# Gtf3c4 – General transcription factor 3C polypeptide 4, Cricetulus griseus

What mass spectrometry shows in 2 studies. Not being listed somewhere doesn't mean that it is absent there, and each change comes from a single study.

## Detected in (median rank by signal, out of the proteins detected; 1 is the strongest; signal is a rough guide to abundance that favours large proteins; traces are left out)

- CHO-K1GS cells: rank 1600 of 4700 (1 study)
- CHO-K1 cells: rank 2500 of 5500 (1 study)

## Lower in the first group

- stationary phase (168 h) vs exponential growth phase (96 h) — non-antibody-producing CHO-K1GS cells grown in shake-flask culture — 1.7x (n=4)